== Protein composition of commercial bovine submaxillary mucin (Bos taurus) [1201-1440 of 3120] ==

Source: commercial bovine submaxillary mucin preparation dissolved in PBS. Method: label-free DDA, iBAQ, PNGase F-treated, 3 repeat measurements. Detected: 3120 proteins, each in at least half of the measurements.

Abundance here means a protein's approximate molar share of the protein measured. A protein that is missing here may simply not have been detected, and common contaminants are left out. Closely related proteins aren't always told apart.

1201. EMAP like 4 (EML4) [A0A3Q1MVV4] — 57 ppm
1202. Protein Hikeshi (HIKESHI) [Q56JY0] — 57 ppm
1203. Prefoldin subunit 3 (VBP1) [Q2TBX2] — 56 ppm
1204. Adaptin ear-binding coat-associated protein 1 (NECAP1) [Q3T093] — 56 ppm
1205. Serine/arginine-rich splicing factor 2 (SRSF2) [Q3MHR5] — 56 ppm
1206. F-box only protein 7 (FBXO7) [Q2T9S7] — 56 ppm
1207. Prosaposin (PSAP) [P26779] — 56 ppm
1208. eIF-2B GDP-GTP exchange factor subunit epsilon (EIF2B5) [E1BPB3] — 56 ppm
1209. Junction plakoglobin (JUP) [Q8SPJ1] — 56 ppm
1210. Calcium-transporting ATPase (ATP2A3) [A0A3Q1MU86] — 56 ppm
1211. Trifunctional enzyme subunit beta, mitochondrial (HADHB) [O46629] — 56 ppm
1212. Succinate--CoA ligase [ADP-forming] subunit beta, mitochondrial (SUCLA2) [Q148D5] — 56 ppm
1213. Primary amine oxidase, liver isozyme (SAO) [Q29437] — 55 ppm
1214. Acid ceramidase (ASAH1) [Q17QB3] — 55 ppm
1215. Prefoldin subunit 6 (PFDN6) [Q17Q89] — 55 ppm
1216. Ketimine reductase mu-crystallin (CRYM) [Q2KHX6] — 55 ppm
1217. Major vault protein (MVP) [Q3SYU9] — 55 ppm
1218. Cullin 1 (CUL1) [F1MYD0] — 55 ppm
1219. Ribonuclease P protein subunit p20 (POP7) [Q0II25] — 55 ppm
1220. Spliceosome associated factor 3, U4/U6 recycling protein (SART3) [A7MB01] — 55 ppm
1221. G1 to S phase transition 1 (GSPT1) [A5D7D4] — 54 ppm
1222. Desmocollin-2 (DSC2) [P33545] — 54 ppm
1223. Acidic (Leucine-rich) nuclear phosphoprotein 32 family, member E (ANP32E) [Q0VCH0] — 54 ppm
1224. Inosine triphosphate pyrophosphatase (ITPA) [Q2KIC5] — 54 ppm
1225. Prefoldin subunit 1 (PFDN1) [Q3SZE2] — 54 ppm
1226. A proliferation-inducing ligand (TNFSF13) [Q3ZBM0] — 54 ppm
1227. ELAV-like protein (ELAVL1) [Q3ZCE2] — 54 ppm
1228. Ig-like domain-containing protein (A6QM09) — 54 ppm
1229. Adenosine deaminase (ADA) [P56658] — 54 ppm
1230. AP-1 complex subunit beta-1 (AP2B1) [Q08DS7] — 54 ppm
1231. Replication protein A subunit (RPA1) [Q0VCV0] — 54 ppm
1232. Ras-related C3 botulinum toxin substrate 2 (RAC2) [Q9TU25] — 53 ppm
1233. Protein CutA (CUTA) [P69678] — 53 ppm
1234. TIA1 cytotoxic granule associated RNA binding protein like 1 (TIAL1) [F2Z4H8] — 53 ppm
1235. Vacuolar-sorting protein SNF8 (SNF8) [Q08DR7] — 53 ppm
1236. BRISC complex subunit Abraxas 2 (ABRAXAS2) [A6QLR3] — 53 ppm
1237. ATP-dependent (S)-NAD(P)H-hydrate dehydratase (NAXD) [E1BNQ4] — 53 ppm
1238. Chromobox 5 (CBX5) [Q52T68] — 53 ppm
1239. Phospholysine phosphohistidine inorganic pyrophosphate phosphatase (LHPP) [Q0VD18] — 53 ppm
1240. Malic enzyme (ME1) [A0A3Q1MWC7] — 53 ppm
1241. Erythrocyte membrane protein band 4.1 like 2 (EPB41L2) [U3Q123] — 52 ppm
1242. TNPO3 protein (TNPO3) [A5D7C4] — 52 ppm
1243. Sorting nexin-5 (SNX5) [Q3ZBM5] — 52 ppm
1244. Ras-related protein Rab-8A (RAB8A) [A4FV54] — 52 ppm
1245. Microfibril-associated glycoprotein 4 (MFAP4) [P55918] — 52 ppm
1246. COMM domain-containing protein 9 (COMMD9) [Q2TBN5] — 52 ppm
1247. Epiplakin 1 (EPPK1) [A0A3Q1LMV9] — 51 ppm
1248. Golgin subfamily A member 5 (GOLGA5) [A5D7A5] — 51 ppm
1249. Density-regulated protein (DENR) [Q2HJ47] — 51 ppm
1250. Selenoprotein M (SELENOM) [E1BKK9] — 51 ppm
1251. Protein MON2 homolog (MON2) [E1BPI7] — 51 ppm
1252. Ras-related protein Rap-1A (RAP1A) [P62833] — 51 ppm
1253. 6-pyruvoyl tetrahydrobiopterin synthase (PTS) [F1MX94] — 51 ppm
1254. Mitochondrial fission 1 protein (FIS1) [Q3T0I5] — 51 ppm
1255. Glutathione S-transferase kappa (GSTK1) [Q2KIW8] — 51 ppm
1256. Syntrophin beta 1 (SNTB1) [F1MDV3] — 50 ppm
1257. Syntaxin binding protein 2 (STXBP2) [F1MHC2] — 50 ppm
1258. Splicing factor 3B subunit 3 (SF3B3) [A0JN52] — 50 ppm
1259. Inositol-3-phosphate synthase 1 (ISYNA1) [Q2NL29] — 50 ppm
1260. Frataxin, mitochondrial (FXN) [Q05B87] — 50 ppm
1261. Serine/threonine-protein phosphatase 2A 55 kDa regulatory subunit B (PPP2R2A) [A0A3Q1MVS3] — 50 ppm
1262. Heteroous nuclear ribonucleoprotein U like 1 (HNRNPUL1) [A4FUC2] — 50 ppm
1263. Ferritin light chain (FTL) [O46415] — 50 ppm
1264. 45 kDa calcium-binding protein (SDF4) [Q3ZBZ1] — 50 ppm
1265. Farnesyl pyrophosphate synthase (FDPS) [Q8WMY2] — 50 ppm
1266. Uncharacterized protein (BOLA2B) [F1MYN0] — 49 ppm
1267. Porphobilinogen deaminase (HMBS) [Q2KIN5] — 49 ppm
1268. Paraspeckle component 1 (PSPC1) [Q1LZD9] — 49 ppm
1269. GMP reductase 2 (GMPR2) [Q32L93] — 49 ppm
1270. CAP-Gly domain containing linker protein 1 (CLIP1) [A0A3Q1M8N0] — 49 ppm
1271. Sulfhydryl oxidase (QSOX1) [A6QQA8] — 49 ppm
1272. Actin-related protein 2/3 complex subunit 5-like protein (ARPC5L) [Q5E963] — 49 ppm
1273. Lamin B1 (LMNB1) [A0A3Q1LNG7] — 49 ppm
1274. Heteroous nuclear ribonucleoprotein M (HNRNPM) [F1MY44] — 49 ppm
1275. Ubiquitinyl hydrolase 1 (USP9X) [G5E630] — 49 ppm
1276. Dynactin subunit 1 (DCTN1) [A0A3Q1LQT4] — 48 ppm
1277. Visinin-like protein 1 (VSNL1) [P62763] — 48 ppm
1278. Mitogen-activated protein kinase (MAPK12) [A5PJL3] — 48 ppm
1279. Ubiquitin carboxyl-terminal hydrolase 15 (USP15) [Q2HJE4] — 48 ppm
1280. Flavin-containing monooxygenase 3 (FMO3) [Q8HYJ9] — 48 ppm
1281. Methyltransferase-like 26 (METTL26) [Q32KX8] — 48 ppm
1282. Peptidase S1 domain-containing protein (TPSB1) [A6QPI9] — 48 ppm
1283. Protein phosphatase 1G (PPM1G) [P79126] — 48 ppm
1284. SCY1 like pseudokinase 2 (SCYL2) [A6QLN8] — 48 ppm
1285. LSM6 homolog, U6 small nuclear RNA and mRNA degradation associated (LSM6) [Q148G9] — 48 ppm
1286. PPIase cyclophilin-type domain-containing protein (PPIL3) [E1B9G4] — 48 ppm
1287. HCLS1 binding protein 3 (HS1BP3) [Q2KJG6] — 48 ppm
1288. AP-1 complex subunit sigma-1A (AP1S1) [Q1JQ98] — 48 ppm
1289. Y-box-binding protein 1 (YBX1) [P67808] — 48 ppm
1290. Ceramide-1-phosphate transfer protein (CPTP) [Q0VCQ0] — 48 ppm
1291. Myotrophin (MTPN) [Q3T0F7] — 48 ppm
1292. Eukaryotic translation initiation factor 5B (EIF5B) [F1N6Y7] — 48 ppm
1293. Geranylgeranyl pyrophosphate synthase (GGPS1) [P56966] — 47 ppm
1294. Heat shock protein 105 kDa (HSPH1) [Q0IIM3] — 47 ppm
1295. Lipocln_cytosolic_FA-bd_dom domain-containing protein (LOC101904044) [A0A3Q1LSR5] — 47 ppm
1296. Complement C5a anaphylatoxin (C5) [F1MY85] — 47 ppm
1297. Coactosin-like protein (COTL1) [Q2HJ57] — 47 ppm
1298. Thy-1 cell surface antigen (THY1) [Q3SX33] — 47 ppm
1299. Peroxisomal N(1)-acetyl-spermine/spermidine oxidase (PAOX) [Q865R1] — 47 ppm
1300. Fermitin family homolog 3 (FERMT3) [Q32LP0] — 46 ppm
1301. Cytosolic arginine sensor for mTORC1 subunit 1 (CASTOR1) [Q0V8A3] — 46 ppm
1302. EMAP like 2 (EML2) [A0A3Q1LJU5] — 46 ppm
1303. V-type proton ATPase subunit C 1 (ATP6V1C1) [P21282] — 46 ppm
1304. Four and a half LIM domains 1 (FHL1) [G3MZ95] — 46 ppm
1305. c-Myc-binding protein (MYCBP) [Q2TBP7] — 46 ppm
1306. Calcineurin subunit B type 1 (PPP3R1) [P63099] — 46 ppm
1307. GTP:AMP phosphotransferase AK3, mitochondrial (AK3) [P08760] — 46 ppm
1308. FAM84B protein (FAM84B) [A7Z045] — 46 ppm
1309. Ubiquitin conjugating enzyme E2 R2 (UBE2R2) [A0A3Q1MLB6] — 45 ppm
1310. Ig heavy chain variable region (A0A6B9SCC1) — 45 ppm
1311. Deaminated glutathione amidase (NIT1) [Q32LH4] — 45 ppm
1312. NUDT9 protein (NUDT9) [A7MBI8] — 45 ppm
1313. Isoaspartyl peptidase/L-asparaginase (ASRGL1) [Q32LE5] — 45 ppm
1314. Galectin-3-binding protein (LGALS3BP) [A7E3W2] — 45 ppm
1315. Dynactin subunit 3 (DCTN3) [Q0P5A1] — 45 ppm
1316. Polyadenylate-binding protein 2 (PABPN1) [Q28165] — 45 ppm
1317. Polymeric immunoglobulin receptor (PIGR) [P81265] — 45 ppm
1318. RNA transcription, translation and transport factor protein (RTRAF) [Q3T0S7] — 45 ppm
1319. GLI pathogenesis-related 2 (GLIPR2) [Q0VCH9] — 45 ppm
1320. Nucleotide exchange factor SIL1 (SIL1) [Q32KV6] — 45 ppm
1321. Peptidyl-prolyl cis-trans isomerase FKBP3 (FKBP3) [P26884] — 45 ppm
1322. Non-specific serine/threonine protein kinase (AKT2) [E1B9D1] — 45 ppm
1323. Signal recognition particle receptor subunit alpha (SRPRA) [Q3MHE8] — 45 ppm
1324. NADPH--cytochrome P450 reductase (POR) [Q3SYT8] — 45 ppm
1325. Fibromodulin (FMOD) [P13605] — 44 ppm
1326. Acyl-CoA dehydrogenase family, member 10 (ACAD10) [E1BGS2] — 44 ppm
1327. Biglycan (BGN) [P21809] — 44 ppm
1328. 2-oxoisovalerate dehydrogenase subunit alpha, mitochondrial (BCKDHA) [P11178] — 44 ppm
1329. Epsin 1 (EPN1) [A0A3Q1MI34] — 44 ppm
1330. Zinc finger protein-like 1 (ZFPL1) [Q2YDD3] — 44 ppm
1331. Protein phosphatase 1A (PPM1A) [O62829] — 44 ppm
1332. Coiled-coil domain containing 6 (CCDC6) [F1N091] — 44 ppm
1333. Myeloid-derived growth factor (MYDGF) [P62248] — 44 ppm
1334. High density lipoprotein binding protein (HDLBP) [F1MT25] — 44 ppm
1335. ADP-ribose glycohydrolase MACROD1 (MACROD1) [Q2KHU5] — 43 ppm
1336. Uncharacterized protein (A0A3Q1LFQ2) — 43 ppm
1337. Selenocysteine lyase (SCLY) [A2VDS1] — 43 ppm
1338. Nudix (Nucleoside diphosphate linked moiety X)-type motif 5 (NUDT5) [Q17QX0] — 43 ppm
1339. Paraoxonase (PON1) [Q2KIW1] — 43 ppm
1340. Selenide, water dikinase 1 (SEPHS1) [Q0VC82] — 43 ppm
1341. Histone acetyltransferase type B catalytic subunit (HAT1) [Q58DR1] — 43 ppm
1342. Methionine aminopeptidase 1 (METAP1) [A6QLA4] — 43 ppm
1343. Glutamate dehydrogenase 1, mitochondrial (GLUD1) [P00366] — 43 ppm
1344. E3 SUMO-protein ligase RanBP2 (RANBP2) [A0A3Q1LLS4] — 43 ppm
1345. Vacuolar protein sorting-associated protein 29 (VPS29) [Q3T0M0] — 43 ppm
1346. ADP ribosylation factor interacting protein 1 (ARFIP1) [F1MAV2] — 43 ppm
1347. Queuosine 5'-phosphate N-glycosylase/hydrolase (QNG1) [Q1JP73] — 43 ppm
1348. Stress-activated protein kinase JNK (MAPK9) [A0A3Q1LVH0] — 43 ppm
1349. Microtubule-associated protein RP/EB family member 1 (MAPRE1) [Q3ZBD9] — 42 ppm
1350. Serine/threonine-protein phosphatase PP1-gamma catalytic subunit (PPP1CC) [P61287] — 42 ppm
1351. Nuclear export mediator factor (NEMF) [A0A3Q1LS62] — 42 ppm
1352. C-terminal binding protein 1 (CTBP1) [F1MYP4] — 42 ppm
1353. Nudix (Nucleoside diphosphate linked moiety X)-type motif 4 (NUDT4) [A2VDV0] — 42 ppm
1354. Shootin-1 (SHTN1) [A0A3Q1MCX8] — 42 ppm
1355. Mitochondrial-processing peptidase subunit beta (PMPCB) [Q3SZ71] — 42 ppm
1356. Arfaptin-2 (ARFIP2) [Q3ZCL5] — 42 ppm
1357. Abl interactor 1 (ABI1) [A0A3Q1N9L4] — 42 ppm
1358. Mth938 domain-containing protein (AAMDC) [Q32PA8] — 42 ppm
1359. Glutathione S-transferase omega (GS) [G3MZB0] — 42 ppm
1360. Signal recognition particle 19 kDa protein (SRP19) [Q3ZBG7] — 42 ppm
1361. Aldehyde dehydrogenase family 16 member A1 (ALDH16A1) [A6QR56] — 42 ppm
1362. Single-strand selective monofunctional uracil DNA glycosylase (SMUG1) [Q59I47] — 42 ppm
1363. N6-Methyl-AMP deaminase (MAPDA) [Q0VC13] — 42 ppm
1364. Superoxide dismutase (ECSOD) [A3KLR9] — 41 ppm
1365. Endophilin-A2 (SH3GL1) [Q2KJA1] — 41 ppm
1366. Fumarylacetoacetase (FAH) [A5PKH3] — 41 ppm
1367. Pyrroline-5-carboxylate reductase 3 (PYCR3) [Q58D08] — 41 ppm
1368. N-terminal asparagine amidase (NTAN1) [E1B891] — 41 ppm
1369. RNA helicase (DDX3X) [G3MWJ8] — 41 ppm
1370. Acyl-CoA-binding domain-containing protein 7 (ACBD7) [Q3SZF0] — 41 ppm
1371. Hydroxyacylglutathione hydrolase, mitochondrial (HAGH) [Q3B7M2] — 41 ppm
1372. Uncharacterized protein (FCGBP) [G3X6I0] — 41 ppm
1373. Leucine carboxyl methyltransferase 1 (LCMT1) [Q3T0H0] — 41 ppm
1374. Vacuolar protein-sorting-associated protein 36 (VPS36) [A5PK00] — 41 ppm
1375. Conserved oligomeric Golgi complex subunit 7 (COG7) [A2VDR8] — 41 ppm
1376. HD domain containing 3 (HDDC3) [F1MR07] — 41 ppm
1377. Chromosome 20 C5orf51 homolog (RIMOC1) [E1BBG4] — 41 ppm
1378. Hydroxysteroid 17-beta dehydrogenase 8 (HSD17B8) [Q32S21] — 41 ppm
1379. Chromosome 17 C4orf33 homolog (C17H4orf33) [E1BMH3] — 41 ppm
1380. HECT-type E3 ubiquitin transferase (HUWE1) [E1BNY9] — 41 ppm
1381. Non-specific serine/threonine protein kinase (TP53RK) [A7YW43] — 41 ppm
1382. B-cell receptor-associated protein (BCAP31) [Q5E9F1] — 40 ppm
1383. Syntaxin-7 (STX7) [Q3ZBT5] — 40 ppm
1384. ATP-dependent RNA helicase A (DHX9) [Q28141] — 40 ppm
1385. C4b-binding protein alpha chain (C4BPA) [Q28065] — 40 ppm
1386. Interferon regulatory factor 6 (IRF6) [Q08DD6] — 40 ppm
1387. Heat shock protein 75 kDa, mitochondrial (TRAP1) [Q2TBI4] — 40 ppm
1388. Aspartyl/asparaginyl beta-hydroxylase (ASPH) [Q28056] — 40 ppm
1389. SUMO-activating enzyme subunit 2 (UBA2) [A4FV12] — 40 ppm
1390. Protein S100-A13 (S100A13) [P79342] — 40 ppm
1391. Annexin A4 (ANXA4) [P13214] — 40 ppm
1392. Trafficking protein particle complex subunit 1 (TRAPPC1) [Q17QI1] — 40 ppm
1393. TBC1 domain family member 15 (TBC1D15) [A0A3Q1MTW0] — 40 ppm
1394. [Histone H3]-lysine(4) N-methyltransferase (SETD7-1) [D5KB41] — 40 ppm
1395. Protein-arginine deiminase (PADI2) [F1N048] — 40 ppm
1396. WD repeat domain 82 (WDR82) [A7Z085] — 40 ppm
1397. RAB22A, member RAS onco family (RAB22A) [F1MHP4] — 40 ppm
1398. DEAD-box helicase 31 (DDX31) [A6QP73] — 40 ppm
1399. Hexosaminidase D (HEXD) [A6QNR0] — 40 ppm
1400. Thrombospondin-1 (THBS1) [Q28178] — 39 ppm
1401. F-box only protein 3 (FBXO3) [A6H7H7] — 39 ppm
1402. Non-specific serine/threonine protein kinase (STK39) [A0A3Q1N7V3] — 39 ppm
1403. Complement C3 (LOC528040) [E1B805] — 39 ppm
1404. Inter-alpha-trypsin inhibitor heavy chain H3 (ITIH3) [P56652] — 39 ppm
1405. Serrate RNA effector molecule homolog (SRRT) [A4IFB1] — 39 ppm
1406. Lysosomal-associated membrane protein 2 (LAMP2) [Q3SZJ7] — 39 ppm
1407. RNA helicase (DDX6) [A0A3Q1LHB1] — 39 ppm
1408. ADP-ribosylation factor-like protein 8B (ARL8B) [Q2KI07] — 39 ppm
1409. mRNA cap guanine-N7 methyltransferase (RNMT) [F1MHQ5] — 39 ppm
1410. 5'-nucleotidase domain-containing protein 1 (NT5DC1) [Q2TBU5] — 39 ppm
1411. Non-specific serine/threonine protein kinase (OXSR1) [Q1JQD5] — 39 ppm
1412. Proteasomal ubiquitin receptor ADRM1 (ADRM1) [A1L5A6] — 39 ppm
1413. Dihydropyrimidine dehydrogenase (DPYD) [F1N549] — 39 ppm
1414. Cyclin dependent kinase 6 (CDK6) [E1BC36] — 38 ppm
1415. SH2 domain containing 4A (SH2D4A) [E1BBL1] — 38 ppm
1416. Choline kinase beta (CHKB) [G3X782] — 38 ppm
1417. AP-3 complex subunit delta-1 (AP3D1) [Q865S1] — 38 ppm
1418. 5-oxoprolinase (OPLAH) [A0A3Q1LQE0] — 38 ppm
1419. Heterogeneous nuclear ribonucleoprotein F (HNRNPF) [Q5E9J1] — 38 ppm
1420. HNRPDL protein (HNRPDL) [F1N2T0] — 38 ppm
1421. Bis(5'-nucleosyl)-tetraphosphatase [asymmetrical] (NUDT2) [Q29RJ1] — 38 ppm
1422. RAB3A interacting protein (RAB3IP) [Q2KI32] — 38 ppm
1423. F-box protein 22 (FBXO22) [A5PJX0] — 38 ppm
1424. Ubiquitin-fold modifier 1 (UFM1) [Q2KJG2] — 38 ppm
1425. Prostaglandin E synthase 2 (PTGES2) [Q66LN0] — 38 ppm
1426. Eukaryotic translation initiation factor 3 subunit H (EIF3H) [Q56JZ5] — 37 ppm
1427. Propionyl-CoA carboxylase subunit alpha (PCCA) [A0A3Q1LYL5] — 37 ppm
1428. LMAN1 protein (LMAN1) [A5PJY0] — 37 ppm
1429. Cleavage and polyadenylation specificity factor subunit 6 (CPSF6) [Q0P5D2] — 37 ppm
1430. Ubiquitin conjugating enzyme E2 J1 (UBE2J1) [F1MBQ2] — 37 ppm
1431. Phosphomevalonate kinase (PMVK) [Q2KIU2] — 37 ppm
1432. Polypeptide N-acetylgalactosaminyltransferase (GALNT12) [A6QLX6] — 37 ppm
1433. ATP-dependent 6-phosphofructokinase, muscle type (PFKM) [Q0IIG5] — 37 ppm
1434. Secernin-3 (SCRN3) [Q17QS0] — 37 ppm
1435. Importin 9 (IPO9) [G5E567] — 37 ppm
1436. Glioblastoma amplified sequence (NIPSNAP2) [Q3SWX4] — 37 ppm
1437. Protein HP-25 homolog 1 (Q2KIX7) — 37 ppm
1438. Hexose-6-phosphate dehydrogenase/glucose 1-dehydrogenase (H6PD) [A0A3Q1LRN7] — 37 ppm
1439. CDGSH iron-sulfur domain-containing protein 1 (CISD1) [Q3ZBU2] — 37 ppm
1440. Ubiquitin-like protein ISG15 (ISG15) [O02741] — 37 ppm